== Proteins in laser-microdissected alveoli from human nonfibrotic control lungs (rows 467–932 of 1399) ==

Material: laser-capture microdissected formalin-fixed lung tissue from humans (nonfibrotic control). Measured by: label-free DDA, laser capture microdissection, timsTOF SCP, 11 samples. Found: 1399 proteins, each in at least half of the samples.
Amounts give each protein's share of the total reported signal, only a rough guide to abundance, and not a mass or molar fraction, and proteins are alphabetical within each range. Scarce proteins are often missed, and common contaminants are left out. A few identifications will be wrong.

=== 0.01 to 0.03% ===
- AARS1
- ACAA2
- ACAT1
- ACE
- ACLY
- ACO2
- ACSL1
- ACTG1
- ADD1
- ADD3
- AGA
- AGR3
- AK2
- AKR1A1
- AKR1C3
- AKR7A2
- ALAD
- ALDH3A2
- ALDH6A1
- ALOXE3
- AP1B1
- AP2A1
- APEH
- APOA1
- APOE
- APRT
- AQP5
- ARF4
- ARFGAP1
- ARL6IP5
- ARPC2
- ARPC3
- ARPC5
- ATAD3B
- ATP2A2
- ATP5F1D
- ATP5PD
- ATP6V1E1
- B2M
- BCAM
- BGN
- BRI3BP
- BST2
- C4B
- C9
- CA4
- CA6
- CALR
- CANX
- CAPN2
- CAPZA2
- CCT3
- CCT4
- CCT5
- CD44
- CD59
- CILP
- CLIC4
- CLTA
- COL12A1
- COPA
- COX5A
- CPNE3
- CS
- CSPP1
- CTNND1
- CTSA
- CTSH
- CTTN
- CYBRD1
- DAD1
- DARS1
- DBI
- DBNL
- DBT
- DDAH1
- DDAH2
- DDB1
- DDOST
- DDX3X
- DLD
- DNAH10
- DNAH11
- DNM2
- DNPEP
- DPP4
- DPP7
- DST
- ECH1
- EFHD2
- EIF2S1
- EIF4A3
- ELAVL1
- ELN
- EPRS1
- ERLIN2
- ERP44
- ETFA
- ETFB
- F13A1
- FBLN5
- FERMT3
- FH
- FHL1
- FLOT1
- FLOT2
- FSCN1
- FTL
- GBA1
- GDI1
- GLG1
- GLIPR2
- GNAS
- GOT1
- GPNMB
- GPRC5A
- GPX1
- GSS
- GSTO1
- H1-0
- H1-5
- H2BC26
- HARS1
- HBG1
- HEBP1
- HEXB
- HLA-DRB1
- HMOX1
- HNMT
- HNRNPA3
- HNRNPD
- HNRNPH3
- HP1BP3
- HSPA2
- HSPE1
- ICAM1
- IDE
- IDH2
- IGKV2-28
- IGKV3-20
- IGKV3-7
- IGLC3
- IK
- ILF3
- IMPA2
- ITGAM
- ITGB2
- JCHAIN
- KANK2
- KLC2
- KPNB1
- LAMP1
- LCN2
- LIMCH1
- LMAN1
- LMCD1
- LMNB1
- LUM
- LYPLA1
- LYPLAL1
- MACROH2A1
- MAL2
- MDH1
- ME1
- MGST2
- MMP9
- MRPL12
- MT-CO2
- MTHFD1
- MYO1B
- MYOF
- NAMPT
- NAPA
- NAPRT
- NAPSA
- NDRG1
- NEU2
- NIBAN2
- NPM1
- NUDC
- OCIAD1
- PA2G4
- PALM2AKAP2
- PCDHGC4
- PCMT1
- PDHB
- PDIA6
- PDLIM7
- PGLS
- PGRMC1
- PIGR
- PLBD1
- PLLP
- PLOD3
- PLS3
- PNN
- POR
- POTEI
- PPA1
- PPP2R1A
- PRDX3
- PRDX4
- PRELP
- PRKAR2A
- PRKCSH
- PRPH
- PSAP
- PSMA2
- PSMB3
- PSMC6
- PURB
- QDPR
- QSOX1
- RAB13
- RAB1B
- RAB21
- RAB3D
- RAB6A
- RBM14
- RBMX
- RDX
- RNPEP
- RPL12
- RPL23
- RPL27
- RPL28
- RPL34
- RPL35A
- RPL5
- RPLP0
- RPS11
- RPS13
- RPS15A
- RPS19
- RPS2
- RPS21
- RPS26
- RPS5
- RPS6
- RPS8
- RTCB
- RUVBL2
- S100A10
- S100A16
- S100P
- SARG
- SCARB2
- SEC22B
- SEC61A1
- SERPINB13
- SERPINB7
- SERPINB8
- SERPINH1
- SET
- SF3B3
- SH3BGRL3
- SH3GL1
- SLC25A11
- SLC25A24
- SLPI
- SNRPD2
- SNRPD3
- SNX3
- SPTA1
- SQOR
- SRRM2
- SRSF1
- SRSF2
- SRSF3
- SRSF6
- SSBP1
- STS
- SULT1A1
- SUMO2
- SURF4
- SYNCRIP
- SYNGR2
- SYPL1
- TIMP3
- TMED10
- TMEM43
- TMEM63A
- TMOD3
- TMSB10
- TMX1
- TNC
- TOLLIP
- TPM1
- TPP1
- TPSB2
- TUBA4A
- TUBB2A
- UBE2N
- UBE2V1
- UPF2
- UQCRC1
- UTRN
- VASP
- VPS26A
- XRCC6
- YWHAQ
- ZG16B

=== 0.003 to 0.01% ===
- ABHD14B
- ACADS
- ACOT1
- ACP1
- ACTA1
- ACTBL2
- AGRN
- AKR1B1
- ALDH16A1
- ANK1
- ARCN1
- ARPC1B
- ATP2B4
- ATP5F1EP2
- BCAP31
- CAMP
- CBX3
- CC2D1A
- CCT6A
- CCT7
- CD163
- CD34
- CD47
- CDA
- CDC42
- CFH
- CHCHD3
- CLIC3
- CLIC5
- CNN2
- COL4A3
- COL5A3
- COMT
- COX5B
- CP
- CPPED1
- CPT1A
- CRIP2
- CRYZ
- CYRIB
- DCTN2
- DECR1
- DHRS7
- DHX15
- DHX8
- DPP3
- DPT
- DTD1
- DYNC1I2
- ECHDC1
- ECHS1
- EIF2S3
- EIF3F
- EIF4A2
- EIF4H
- EMD
- ENTPD1
- ERAP1
- ERH
- ESYT1
- FBLN1
- FERMT2
- FKBP1A
- GAA
- GDPD3
- GM2A
- GMFG
- GPD2
- GSTM3
- H2AZ1
- HDLBP
- HEBP2
- HK3
- HLA-DQB1
- HLA-DRA
- HMGB1
- HSDL2
- HSPA4
- HSPH1
- IARS1
- IGHA2
- IGHV3-30
- IGHV3-7
- IGKV3D-11
- IL36G
- IMMT
- ISOC2
- IVD
- LAMA3
- LMAN2
- LONP1
- LRBA
- LRPPRC
- LY6D
- MAPK3
- MAPRE1
- MAT2A
- MNDA
- MYDGF
- NCOA5
- NCOR1
- NHERF1
- NIPSNAP1
- NNT
- NPNT
- NSF
- NUMA1
- ORM1
- PALLD
- PAPSS2
- PDHA1
- PDXK
- PHGDH
- PICALM
- PODXL
- POLDIP3
- PPM1F
- PSMB8
- PSMB9
- PSMD11
- PTBP3
- PTPN6
- RAB10
- RALA
- RALY
- RBBP4
- RCN1
- RNASE3
- RNASE7
- RPL13A
- RPL14
- RPL19
- RPL24
- RPL26
- RPL27A
- RPL3
- RPLP2
- RPS28
- RRAS
- SACM1L
- SARNP
- SEC31A
- SEPTIN2
- SEPTIN9
- SHMT2
- SNX1
- SNX2
- SOD1
- SOD2
- STXBP2
- TCOF1
- TGFBI
- TMED9
- TMEM109
- TMT1A
- TOMM20
- TRIM28
- TXNDC5
- UGGT1
- UQCRC2
- USP7
- VARS1
- WFS1
- YBX1